Cricetulus griseus Cdc42 – Cell division control protein 42 homolog

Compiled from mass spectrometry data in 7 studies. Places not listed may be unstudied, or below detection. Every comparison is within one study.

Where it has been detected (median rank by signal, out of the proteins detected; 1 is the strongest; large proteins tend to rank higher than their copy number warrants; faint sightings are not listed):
- CHO-K1 cells: no. 420 of 3000 (5 studies, 66 to 570)
- CHO-K1GS cells: no. 930 of 4700 (1 study)
- CHO cells: no. 470 of 1100 (1 study)

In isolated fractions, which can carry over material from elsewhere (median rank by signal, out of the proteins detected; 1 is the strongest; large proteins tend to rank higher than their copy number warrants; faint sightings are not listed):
- CHO-K1 cells, microvesicles: no. 56 of 300 (1 study)
- CHO-K1 cells, extracellular vesicles: no. 77 of 280 (1 study)
- CHO cells, culture medium: no. 400 of 1400 (1 study)